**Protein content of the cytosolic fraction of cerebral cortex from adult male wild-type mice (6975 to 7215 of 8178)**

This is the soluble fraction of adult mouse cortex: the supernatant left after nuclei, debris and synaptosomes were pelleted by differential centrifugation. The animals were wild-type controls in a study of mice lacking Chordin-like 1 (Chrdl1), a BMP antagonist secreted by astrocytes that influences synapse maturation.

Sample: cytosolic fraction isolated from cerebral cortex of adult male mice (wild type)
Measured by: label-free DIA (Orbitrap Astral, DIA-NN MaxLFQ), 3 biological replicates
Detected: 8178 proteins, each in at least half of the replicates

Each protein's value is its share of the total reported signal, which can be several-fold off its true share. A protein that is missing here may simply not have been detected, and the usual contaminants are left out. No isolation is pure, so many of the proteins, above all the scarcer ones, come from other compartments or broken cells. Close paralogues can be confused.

| rank | gene name | protein name | share (ppm) | annotated in |
| --- | --- | --- | --- | --- |
| 6975 | Ntan1 | Protein N-terminal asparagine amidohydrolase | 0.8 | cytoplasm |
| 6976 | Nadsyn1 | Glutamine-dependent NAD(+) synthetase | 0.8 |  |
| 6977 | Slc35a1 | CMP-sialic acid transporter | 0.8 | Golgi |
| 6978 | Hdac10 | Polyamine deacetylase HDAC10 | 0.79 | cytoplasm and nucleus |
| 6979 | Dnaaf9 | Dynein axonemal assembly factor 9 | 0.79 |  |
| 6980 | Adarb1 | Double-stranded RNA-specific editase 1 | 0.79 | nucleus and nucleolus |
| 6981 | Tifa | TRAF-interacting protein with FHA domain-containing protein A | 0.78 | cytoplasm |
| 6982 | Prpf38a | Pre-mRNA-splicing factor 38A | 0.78 | nucleus |
| 6983 | Mrps24 | Small ribosomal subunit protein uS3m | 0.78 | mitochondrion |
| 6984 | Crebbp | Histone lysine acetyltransferase CREBBP | 0.78 | cytoplasm and nucleus |
| 6985 | Trafd1 | TRAF-type zinc finger domain-containing protein 1 | 0.78 |  |
| 6986 | Sparc | SPARC | 0.77 | secreted and extracellular space |
| 6987 | Otulinl | Inactive ubiquitin thioesterase OTULINL | 0.77 | cytoplasm and endoplasmic reticulum |
| 6988 | Bicd1 | Protein bicaudal D homolog 1 | 0.77 | Golgi |
| 6989 | Lingo3 | Leucine-rich repeat and immunoglobulin-like domain-containing nogo receptor-interacting protein 3 | 0.77 | membrane |
| 6990 | Asb1 | Ankyrin repeat and SOCS box protein 1 | 0.77 |  |
| 6991 | Mapkbp1 | Mitogen-activated protein kinase-binding protein 1 | 0.77 | cytoplasm and nucleus |
| 6992 | Ankfn1 | Ankyrin-repeat and fibronectin type III domain-containing 1 | 0.77 |  |
| 6993 | Phactr4 | Phosphatase and actin regulator 4 | 0.77 | cytoplasm and cell projection |
| 6994 | Kctd2 | BTB/POZ domain-containing protein KCTD2 | 0.76 |  |
| 6995 | Adam15 | Disintegrin and metalloproteinase domain-containing protein 15 | 0.76 | endomembrane system and cell junction |
| 6996 | Smim12 | Small integral membrane protein 12 | 0.76 | membrane |
| 6997 | Cyb561 | Transmembrane ascorbate-dependent reductase CYB561 | 0.76 | cytoplasmic vesicle and secretory vesicle |
| 6998 | Xkr7 | XK-related protein 7 | 0.76 | cell membrane |
| 6999 | Kcnh2 | Voltage-gated inwardly rectifying potassium channel KCNH2 | 0.76 | cell membrane |
| 7000 | Zfyve26 | Zinc finger FYVE domain-containing protein 26 | 0.76 | cytoplasm and cytoskeleton |
| 7001 | Fez2 | Fasciculation and elongation protein zeta-2 | 0.76 |  |
| 7002 | Mrc1 | Macrophage mannose receptor 1 | 0.76 | endosome membrane and cell membrane |
| 7003 | Dnlz | DNL-type zinc finger protein | 0.76 | mitochondrion |
| 7004 | Pex26 | Peroxisome assembly protein 26 | 0.76 | peroxisome |
| 7005 | Eml5 | Echinoderm microtubule-associated protein-like 5 | 0.76 | cytoplasm and cytoskeleton |
| 7006 | Rasd2 | GTP-binding protein Rhes | 0.75 | cell membrane |
| 7007 | Znf24 | Zinc finger protein 24 | 0.75 | nucleus |
| 7008 | Ano6 | Anoctamin-6 | 0.75 | cell membrane |
| 7009 | Siae | Sialate O-acetylesterase | 0.75 | lysosome and cytoplasm |
| 7010 | Wls | Protein wntless homolog | 0.75 | Golgi and cytoplasmic vesicle membrane |
| 7011 | Sc5d | Lathosterol oxidase | 0.75 | endoplasmic reticulum |
| 7012 | Grin2d | Glutamate receptor ionotropic, NMDA 2D | 0.75 | cell membrane and postsynaptic cell membrane |
| 7013 | Usp45 | Ubiquitin carboxyl-terminal hydrolase 45 | 0.75 | photoreceptor inner segment and cytoplasm |
| 7014 | Rgl2 | Ral guanine nucleotide dissociation stimulator-like 2 | 0.75 |  |
| 7015 | Adipoq | Adiponectin | 0.75 | secreted |
| 7016 | Tmem145 | Transmembrane protein 145 | 0.75 | membrane |
| 7017 | Sh3pxd2b | SH3 and PX domain-containing protein 2B | 0.75 | cytoplasm and cell projection |
| 7018 | Acvr2a | Activin receptor type-2A | 0.74 | cell membrane |
| 7019 | Phyh | Phytanoyl-CoA dioxygenase, peroxisomal | 0.74 | peroxisome |
| 7020 | Unc119b | Protein unc-119 homolog B | 0.74 | cell projection and cilium |
| 7021 | Fam193b | Protein FAM193B | 0.74 | cytoplasm and nucleus |
| 7022 | Tmem229a | Transmembrane protein 229A | 0.74 | membrane |
| 7023 | Vps54 | Vacuolar protein sorting-associated protein 54 | 0.74 | Golgi and membrane |
| 7024 | Tent4b | Terminal nucleotidyltransferase 4B | 0.74 | nucleus and nucleolus |
| 7025 | Prkd1 | Serine/threonine-protein kinase D1 | 0.74 | cytoplasm and cell membrane |
| 7026 | Polrmt | DNA-directed RNA polymerase, mitochondrial | 0.74 | mitochondrion |
| 7027 | Zdhhc14 | Palmitoyltransferase ZDHHC14 | 0.74 | endoplasmic reticulum and Golgi |
| 7028 | Tmem165 | Putative divalent cation/proton antiporter TMEM165 | 0.73 | Golgi |
| 7029 | Dus1l | tRNA-dihydrouridine(16/17) synthase [NAD(P)(+)]-like | 0.73 | cytoplasm and nucleus |
| 7030 | Ptcd2 | Pentatricopeptide repeat-containing protein 2, mitochondrial | 0.73 | mitochondrion |
| 7031 | Slain1 | SLAIN motif-containing protein 1 | 0.73 | cytoplasm and cytoskeleton |
| 7032 | Rbm28 | RNA-binding protein 28 | 0.73 | nucleus and nucleolus |
| 7033 | Ugt1a7 | UDP-glucuronosyltransferase 1A7 | 0.73 | endoplasmic reticulum |
| 7034 | Bnip2 | BCL2/adenovirus E1B 19 kDa protein-interacting protein 2 | 0.73 | cytoplasm and perinuclear region |
| 7035 | Slc22a4 | Solute carrier family 22 member 4 | 0.73 | apical cell membrane and mitochondrion |
| 7036 | Nat8f1 | N-acetyltransferase 8F1 | 0.73 | membrane |
| 7037 | Fbh1 | F-box DNA helicase 1 | 0.72 | nucleus and chromosome |
| 7038 | Zfp638 |  | 0.72 |  |
| 7039 | Ifngr1 | Interferon gamma receptor 1 | 0.72 | cell membrane |
| 7040 | Lrch1 | Leucine-rich repeat and calponin homology domain-containing protein 1 | 0.72 | cytoplasm |
| 7041 | Ift27 | Intraflagellar transport protein 27 homolog | 0.72 | cell projection and cilium |
| 7042 | Tor1aip1 | Torsin-1A-interacting protein 1 | 0.71 | nucleus |
| 7043 | Mettl2 | tRNA N(3)-cytidine methyltransferase METTL2 | 0.71 | cytoplasm |
| 7044 | Crabp2 | Cellular retinoic acid-binding protein 2 | 0.71 | cytoplasm and endoplasmic reticulum |
| 7045 | Sfrp1 | Secreted frizzled-related protein 1 | 0.71 | secreted |
| 7046 | Fam185a | Protein FAM185A | 0.71 |  |
| 7047 | Apbb3 | Amyloid-beta A4 precursor protein-binding family B member 3 | 0.71 | cytoplasm and nucleus |
| 7048 | Pdzd11 | PDZ domain-containing protein 11 | 0.71 | cytoplasm and cell junction |
| 7049 | Slc26a6 | Solute carrier family 26 member 6 | 0.71 | cell membrane and apical cell membrane |
| 7050 | Lgi4 | Leucine-rich repeat LGI family member 4 | 0.71 | secreted |
| 7051 | Coq8b | Atypical kinase COQ8B, mitochondrial | 0.71 | mitochondrion and cytoplasm |
| 7052 | Hmgcs2 | Hydroxymethylglutaryl-CoA synthase, mitochondrial | 0.71 | mitochondrion |
| 7053 | Atf2 | Cyclic AMP-dependent transcription factor ATF-2 | 0.7 | nucleus and cytoplasm |
| 7054 | Neu4 | Sialidase-4 | 0.7 | cell membrane and endoplasmic reticulum |
| 7055 | Cdan1 | Codanin-1 | 0.7 | cytoplasm and nucleus |
| 7056 | Npy1r | Neuropeptide Y receptor type 1 | 0.7 | cell membrane |
| 7057 | Extl3 | Exostosin-like 3 | 0.7 | endoplasmic reticulum and Golgi |
| 7058 | Fip1l1 | Pre-mRNA 3'-end-processing factor FIP1 | 0.7 | nucleus |
| 7059 | Cttnbp2nl | CTTNBP2 N-terminal-like protein | 0.7 | cell projection and lamellipodium |
| 7060 | Ap5b1 | AP-5 complex subunit beta-1 | 0.7 |  |
| 7061 | Mdn1 |  | 0.7 |  |
| 7062 | Nat9 | Alpha/beta-tubulin-N-acetyltransferase 9 | 0.69 |  |
| 7063 | Acot6 | Acyl-coenzyme A thioesterase 6 | 0.69 | peroxisome |
| 7064 | Rhobtb2 | Rho-related BTB domain-containing protein 2 | 0.69 |  |
| 7065 | Igfbp4 | Insulin-like growth factor-binding protein 4 | 0.69 | secreted |
| 7066 | Entrep2 | Protein ENTREP2 | 0.69 | membrane |
| 7067 | Bag3 | BAG family molecular chaperone regulator 3 | 0.69 | nucleus and cytoplasm |
| 7068 | 2700097O09Rik |  | 0.69 |  |
| 7069 | Tle1 | Transducin-like enhancer protein 1 | 0.69 | nucleus and cytoplasm |
| 7070 | Mrpl49 | Large ribosomal subunit protein mL49 | 0.69 | mitochondrion |
| 7071 | Kank1 | KN motif and ankyrin repeat domains 1 | 0.69 | cytoplasm and cell cortex |
| 7072 | Rbm4b | RNA-binding protein 4B | 0.69 | nucleus and nucleolus |
| 7073 | Slc30a4 | Probable proton-coupled zinc antiporter SLC30A4 | 0.69 | endosome membrane and late endosome membrane |
| 7074 | Edem3 | ER degradation-enhancing alpha-mannosidase-like protein 3 | 0.69 | endoplasmic reticulum |
| 7075 | Prpf18 | Pre-mRNA-splicing factor 18 | 0.69 | nucleus |
| 7076 | Lrp8 | Low-density lipoprotein receptor-related protein 8 | 0.68 | cell membrane and secreted |
| 7077 | Rhbdd3 | Rhomboid domain-containing protein 3 | 0.68 | membrane |
| 7078 | Dusp15 | Dual specificity protein phosphatase 15 | 0.68 | cell membrane |
| 7079 | Rrn3 | RNA polymerase I-specific transcription initiation factor RRN3 | 0.68 | nucleus and nucleolus |
| 7080 | Pds5a | Sister chromatid cohesion protein PDS5 homolog A | 0.68 | nucleus |
| 7081 | Dlc1 | Rho GTPase-activating protein 7 | 0.68 | cytoplasm and cell junction |
| 7082 | Dscaml1 | Cell adhesion molecule DSCAML1 | 0.68 | cell membrane and synapse |
| 7083 | Mavs | Mitochondrial antiviral-signaling protein | 0.68 | mitochondrion and peroxisome |
| 7084 | Rprd2 | Regulation of nuclear pre-mRNA domain-containing protein 2 | 0.68 |  |
| 7085 | Klhdc7a | Kelch domain-containing protein 7A | 0.67 | membrane |
| 7086 | Sin3b | Paired amphipathic helix protein Sin3b | 0.67 | nucleus |
| 7087 | Antxr1 | Anthrax toxin receptor 1 | 0.67 | cell membrane and cell projection |
| 7088 | Tada1 | Transcriptional adapter 1 | 0.67 | nucleus |
| 7089 | Tmem185a | Transmembrane protein 185A | 0.67 | cell projection and dendrite |
| 7090 | Ndst1 | Bifunctional heparan sulfate N-deacetylase/N-sulfotransferase 1 | 0.67 | Golgi |
| 7091 | Nat1 | Arylamine N-acetyltransferase 1 | 0.67 | cytoplasm |
| 7092 | Rsl1d1 | Ribosomal L1 domain-containing protein 1 | 0.67 | nucleus and nucleolus |
| 7093 | Ndc1 | Nucleoporin NDC1 | 0.67 | nucleus and nuclear pore complex |
| 7094 | Selenos | Selenoprotein S | 0.67 | endoplasmic reticulum and cytoplasm |
| 7095 | Samtor | S-adenosylmethionine sensor upstream of mTORC1 | 0.66 |  |
| 7096 | Psmb9 |  | 0.66 |  |
| 7097 | Fars2 | Phenylalanine--tRNA ligase, mitochondrial | 0.66 | mitochondrion |
| 7098 | Phykpl | 5-phosphohydroxy-L-lysine phospho-lyase | 0.66 | mitochondrion |
| 7099 | Sgf29 | SAGA-associated factor 29 | 0.66 | nucleus |
| 7100 | Tmem259 | Membralin | 0.66 | endoplasmic reticulum |
| 7101 | Mid2 | Probable E3 ubiquitin-protein ligase MID2 | 0.66 | cytoplasm and cytoskeleton |
| 7102 | Prcc |  | 0.66 |  |
| 7103 | Dnajc12 | DnaJ homolog subfamily C member 12 | 0.66 | cytoplasm |
| 7104 | Sema4f | Semaphorin-4F | 0.65 | cell membrane and postsynaptic density |
| 7105 | Cox17 | Cytochrome c oxidase copper chaperone | 0.65 | mitochondrion and cytoplasm |
| 7106 | Cbr2 | Carbonyl reductase [NADPH] 2 | 0.65 | mitochondrion |
| 7107 | Zfp358 |  | 0.65 |  |
| 7108 | Srxn1 | Sulfiredoxin-1 | 0.65 | cytoplasm |
| 7109 | Atxn1l | Ataxin-1-like | 0.64 | nucleus and cell projection |
| 7110 | Setd1b | Histone-lysine N-methyltransferase SETD1B | 0.64 | nucleus and chromosome |
| 7111 | Znf667 | Zinc finger protein 667 | 0.64 | nucleus |
| 7112 | Fmo1 | Flavin-containing monooxygenase 1 | 0.64 | endoplasmic reticulum |
| 7113 | Nap1l2 | Nucleosome assembly protein 1-like 2 | 0.64 | nucleus |
| 7114 | Gpx7 | Glutathione peroxidase 7 | 0.64 | secreted |
| 7115 | Sin3a | Paired amphipathic helix protein Sin3a | 0.64 | nucleus and nucleolus |
| 7116 | Tmem205 | Transmembrane protein 205 | 0.64 | membrane |
| 7117 | Pigg |  | 0.63 |  |
| 7118 | Itpr2 | Inositol 1,4,5-trisphosphate-gated calcium channel ITPR2 | 0.63 | endoplasmic reticulum and cytoplasmic vesicle |
| 7119 | Kct2 | Keratinocyte-associated transmembrane protein 2 | 0.63 | membrane |
| 7120 | Mcm7 | DNA replication licensing factor MCM7 | 0.63 | nucleus and chromosome |
| 7121 | Unc5d | Netrin receptor UNC5D | 0.63 | cell membrane |
| 7122 | Kdm4a | Lysine-specific demethylase 4A | 0.63 | nucleus |
| 7123 | Grb14 | Growth factor receptor-bound protein 14 | 0.63 | cytoplasm and endosome membrane |
| 7124 | Herpud2 | Homocysteine-responsive endoplasmic reticulum-resident ubiquitin-like domain member 2 protein | 0.63 | membrane |
| 7125 | Glrb | Glycine receptor subunit beta | 0.63 | postsynaptic cell membrane and synapse |
| 7126 | Ighv5-16 |  | 0.63 |  |
| 7127 | B3galt2 | Beta-1,3-galactosyltransferase 2 | 0.63 | Golgi |
| 7128 | Slc16a3 | Monocarboxylate transporter 4 | 0.63 | cell membrane and basolateral cell membrane |
| 7129 | Pgr | Progesterone receptor | 0.63 | nucleus and cytoplasm |
| 7130 | Lsg1 | Large subunit GTPase 1 homolog | 0.63 | cytoplasm and endoplasmic reticulum |
| 7131 | Sumf2 | Inactive C-alpha-formylglycine-generating enzyme 2 | 0.63 | endoplasmic reticulum |
| 7132 | Ciao2a | Cytosolic iron-sulfur assembly component 2A | 0.63 | cytoplasm |
| 7133 | Hddc3 | Guanosine-3',5'-bis(diphosphate) 3'-pyrophosphohydrolase MESH1 | 0.62 |  |
| 7134 | Syndig1 | Synapse differentiation-inducing gene protein 1 | 0.62 | cell membrane and early endosome membrane |
| 7135 | Chd3 |  | 0.62 |  |
| 7136 | Fbxw17 |  | 0.62 |  |
| 7137 | Mettl9 | Protein-L-histidine N-pros-methyltransferase | 0.62 | endoplasmic reticulum and mitochondrion |
| 7138 | Nwd1 | NACHT domain- and WD repeat-containing protein 1 | 0.62 | cytoplasm and cytosol |
| 7139 | Sil1 | Nucleotide exchange factor SIL1 | 0.62 | endoplasmic reticulum |
| 7140 | Slc24a3 | Sodium/potassium/calcium exchanger 3 | 0.62 | cell membrane |
| 7141 | Pdzrn3 | E3 ubiquitin-protein ligase PDZRN3 | 0.62 | synapse and cytoplasm |
| 7142 | Stard3 | StAR-related lipid transfer protein 3 | 0.62 | late endosome membrane |
| 7143 | Zdbf2 | DBF4-type zinc finger-containing protein 2 homolog | 0.62 |  |
| 7144 | Zap70 | Tyrosine-protein kinase ZAP-70 | 0.62 | cytoplasm and cell membrane |
| 7145 | Rbm12b2 | RNA-binding protein 12B-B | 0.62 |  |
| 7146 | Arel1 | Apoptosis-resistant E3 ubiquitin protein ligase 1 | 0.62 |  |
| 7147 | Zc3h14 | Zinc finger CCCH domain-containing protein 14 | 0.62 | nucleus |
| 7148 | Spag1 | Sperm-associated antigen 1 | 0.62 | cytoplasm and dynein axonemal particle |
| 7149 | Kcnk2 | Potassium channel subfamily K member 2 | 0.62 | cell membrane and cell projection |
| 7150 | Prmt2 | Protein arginine N-methyltransferase 2 | 0.62 | cytoplasm and nucleus |
| 7151 | Klhdc4 | Kelch domain-containing protein 4 | 0.61 |  |
| 7152 | Dnajc18 | DnaJ homolog subfamily C member 18 | 0.61 | endoplasmic reticulum |
| 7153 | Hectd2 | Probable E3 ubiquitin-protein ligase HECTD2 | 0.61 |  |
| 7154 | Sipa1 | Signal-induced proliferation-associated protein 1 | 0.61 | nucleus and cytoplasm |
| 7155 | Uba7 | Ubiquitin-like modifier-activating enzyme 7 | 0.61 | cytoplasm and nucleus |
| 7156 | Rigi | Antiviral innate immune response receptor RIG-I | 0.61 | cytoplasm and cell projection |
| 7157 | Dnmbp | Dynamin-binding protein | 0.61 | cytoplasm and Golgi |
| 7158 | Sdhaf1 | Succinate dehydrogenase assembly factor 1, mitochondrial | 0.61 | mitochondrion |
| 7159 | Ints6 | Integrator complex subunit 6 | 0.61 | nucleus and chromosome |
| 7160 | Rab32 | Ras-related protein Rab-32 | 0.61 | mitochondrion and cytoplasmic vesicle |
| 7161 | Pgap4 | GPI-N-acetylgalactosamine transferase PGAP4 | 0.61 | Golgi |
| 7162 | Zmiz1 | Zinc finger MIZ domain-containing protein 1 | 0.61 | nucleus and nucleoplasm |
| 7163 | Gtf3c2 | General transcription factor 3C polypeptide 2 | 0.61 | nucleus |
| 7164 | Smim26 |  | 0.6 |  |
| 7165 | Arl6ip4 | ADP-ribosylation factor-like protein 6-interacting protein 4 | 0.6 | nucleus and nucleolus |
| 7166 | Cnot8 | CCR4-NOT transcription complex subunit 8 | 0.6 | cytoplasm and nucleus |
| 7167 | Ccdc50 | Coiled-coil domain-containing protein 50 | 0.6 | cytoplasm |
| 7168 | Ppp1r10 | Serine/threonine-protein phosphatase 1 regulatory subunit 10 | 0.6 | nucleus and chromosome |
| 7169 | Ss18l1 | Calcium-responsive transactivator | 0.6 | nucleus and chromosome |
| 7170 | Tmub2 | Transmembrane and ubiquitin-like domain-containing protein 2 | 0.6 | membrane |
| 7171 | Setd1a | Histone-lysine N-methyltransferase SETD1A | 0.6 | nucleus and chromosome |
| 7172 | Isy1 | Pre-mRNA-splicing factor ISY1 homolog | 0.59 | nucleus |
| 7173 | Lrch3 | DISP complex protein LRCH3 | 0.59 | cytoplasm |
| 7174 | Rex1bd | Required for excision 1-B domain-containing protein | 0.59 |  |
| 7175 | Pacc1 | Proton-activated chloride channel | 0.59 | cell membrane |
| 7176 | Bcl9 | B-cell CLL/lymphoma 9 protein | 0.59 | nucleus |
| 7177 | Heph | Hephaestin | 0.59 | basolateral cell membrane |
| 7178 | Igfbp5 | Insulin-like growth factor-binding protein 5 | 0.59 | secreted and cytoplasm |
| 7179 | Ints1 | Integrator complex subunit 1 | 0.59 | nucleus |
| 7180 | Gmeb2 | Glucocorticoid modulatory element-binding protein 2 | 0.59 | nucleus and cytoplasm |
| 7181 | Slc41a3 | Solute carrier family 41 member 3 | 0.59 | mitochondrion |
| 7182 | Mycbp | c-Myc-binding protein | 0.59 | cytoplasm and nucleus |
| 7183 | Rpusd1 | RNA pseudouridylate synthase domain-containing protein 1 | 0.59 |  |
| 7184 | Dxo | Decapping and exoribonuclease protein | 0.58 | nucleus |
| 7185 | Lratd2 |  | 0.58 |  |
| 7186 | Klhl36 | Kelch-like protein 36 | 0.58 |  |
| 7187 | Trak1 | Trafficking kinesin-binding protein 1 | 0.58 | cytoplasm and nucleus |
| 7188 | Dok7 | Protein Dok-7 | 0.58 | cell membrane and synapse |
| 7189 | Gtf2h3 | General transcription factor IIH subunit 3 | 0.58 | nucleus |
| 7190 | Chpf2 |  | 0.58 |  |
| 7191 | Fastkd5 | FAST kinase domain-containing protein 5, mitochondrial | 0.58 | mitochondrion |
| 7192 | Pld4 | 5'-3' exonuclease PLD4 | 0.58 | endoplasmic reticulum and Golgi |
| 7193 | Klhl29 | Kelch-like protein 29 | 0.58 |  |
| 7194 | Pnp2 |  | 0.58 |  |
| 7195 | Coil | Coilin | 0.58 | nucleus and cajal body |
| 7196 | Ftsj1 | tRNA (cytidine(32)/guanosine(34)-2'-O)-methyltransferase | 0.58 | cytoplasm and nucleus |
| 7197 | Tmem126b | Complex I assembly factor TMEM126B, mitochondrial | 0.58 | mitochondrion |
| 7198 | Txlng | Gamma-taxilin | 0.57 | nucleus and cytoplasm |
| 7199 | Pnma2 | Paraneoplastic antigen Ma2 homolog | 0.57 | nucleus and nucleolus |
| 7200 | Pcdhga7 |  | 0.57 |  |
| 7201 | Tti1 | TELO2-interacting protein 1 homolog | 0.57 | cytoplasm |
| 7202 | Carnmt1 | Carnosine N-methyltransferase | 0.57 | cytoplasm and cytosol |
| 7203 | Glyr1 | Cytokine-like nuclear factor N-PAC | 0.57 | nucleus and chromosome |
| 7204 | Def8 | Differentially expressed in FDCP 8 | 0.57 |  |
| 7205 | Ormdl3 | ORM1-like protein 3 | 0.57 | endoplasmic reticulum |
| 7206 | Syt4 | Synaptotagmin-4 | 0.57 | cytoplasmic vesicle and secretory vesicle |
| 7207 | Pkn2 | Serine/threonine-protein kinase N2 | 0.57 | cytoplasm and nucleus |
| 7208 | Med23 | Mediator of RNA polymerase II transcription subunit 23 | 0.57 | nucleus |
| 7209 | Slit3 | Slit homolog 3 protein | 0.57 | secreted |
| 7210 | Mrpl32 | Large ribosomal subunit protein bL32m | 0.57 | mitochondrion |
| 7211 | Bcl7a | B-cell CLL/lymphoma 7 protein family member A | 0.56 |  |
| 7212 | Cyp2j6 | Cytochrome P450 2J6 | 0.56 | endoplasmic reticulum and microsome membrane |
| 7213 | Traf7 | E3 ubiquitin-protein ligase TRAF7 | 0.56 | cytoplasmic vesicle and cytoplasm |
| 7214 | Recql | ATP-dependent DNA helicase Q1 | 0.56 | nucleus |
| 7215 | Nr1d1 | Nuclear receptor subfamily 1 group D member 1 | 0.56 | nucleus and cytoplasm |